**Pleurotus ostreatus PLEOSDRAFT_1093639, NAD(P)-binding protein**

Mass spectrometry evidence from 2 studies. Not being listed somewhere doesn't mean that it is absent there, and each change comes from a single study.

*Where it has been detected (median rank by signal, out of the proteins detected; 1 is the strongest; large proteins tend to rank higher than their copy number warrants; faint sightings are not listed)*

cultured cells [#1300 of 3500 (2 studies, 670 to 1900)]

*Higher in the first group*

xylose only vs glucose only as carbon source, in Pleurotus ostreatus mycelium grown in submerged culture: 1.9x (n=2)
30% glucose/70% xylose vs glucose only as carbon source, in Pleurotus ostreatus mycelium grown in submerged culture: 1.8x (n=2)